Mus musculus Kallikrein 1-related peptidase b26 (Klk1b26)

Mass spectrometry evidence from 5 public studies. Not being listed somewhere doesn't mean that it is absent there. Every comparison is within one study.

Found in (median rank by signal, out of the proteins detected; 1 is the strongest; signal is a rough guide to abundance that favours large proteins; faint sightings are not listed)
- submandibular gland | no. 15 of 3600 (1 study)
- saliva | no. 36 of 2700 (1 study)
- oral lavage | no. 95 of 200 (1 study)
- tear fluid | no. 370 of 1100 (1 study)
- brain | no. 5600 of 8300 (1 study)

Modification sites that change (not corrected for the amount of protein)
- T111 O-GalNAc glycosylation (P36369): Galnt3 knockout vs wild type — submandibular gland of six-month-old male mice — 2.2× higher (n=2)